## TGGT1_245470, mitotic checkpoint protein, BUB3 family protein, Toxoplasma gondii [A0A125YYJ7]

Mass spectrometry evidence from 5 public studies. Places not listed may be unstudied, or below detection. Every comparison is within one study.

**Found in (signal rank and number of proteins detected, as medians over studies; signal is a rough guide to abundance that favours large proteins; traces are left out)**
tachyzoites; no. 620 of 4400 (3 studies, 540 to 770)
cultured cells; no. 570 of 2600 (1 study)

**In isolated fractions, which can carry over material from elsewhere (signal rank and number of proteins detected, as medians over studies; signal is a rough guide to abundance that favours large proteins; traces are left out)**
tachyzoites, cytoskeleton; no. 290 of 980 (1 study)